Title: ITGA4, Integrin_alpha2 domain-containing protein, Gallus gallus [A0A1D5PKL9]

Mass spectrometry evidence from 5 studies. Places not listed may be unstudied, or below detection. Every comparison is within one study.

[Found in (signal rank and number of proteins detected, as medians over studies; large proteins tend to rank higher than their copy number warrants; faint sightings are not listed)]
bursa of Fabricius (Gallus gallus with Reticuloendotheliosis virus) — rank 1500 of 5600 (1 study)
midbrain — rank 1900 of 5800 (1 study)
DT40 cells — rank 2400 of 6100 (1 study)

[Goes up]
chondrogenic micromass cultures from chicken embryonic limb bud chondroprogenitor cells | day 6 vs day 1 of chondrogenic culture | 1.6-fold (n=3)

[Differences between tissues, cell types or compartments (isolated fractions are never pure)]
Gallus gallus embryo cells | migrasomes (collagen) vs cell body | 4.5-fold higher (n=3)
Gallus gallus embryo cells | migrasomes (trypsin) vs cell body | 3.2-fold higher (n=2)